# 3beta,7alpha-Dihydroxy-5-cholestenoic acid

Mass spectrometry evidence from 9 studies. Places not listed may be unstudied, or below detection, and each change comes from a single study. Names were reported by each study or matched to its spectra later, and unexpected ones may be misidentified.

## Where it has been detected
- blood plasma (Homo sapiens)	8 studies
- blood serum (Homo sapiens)	1 study
- blood serum (Homo sapiens with Plasmodium falciparum)	1 study
- blood plasma (Rattus norvegicus)	1 study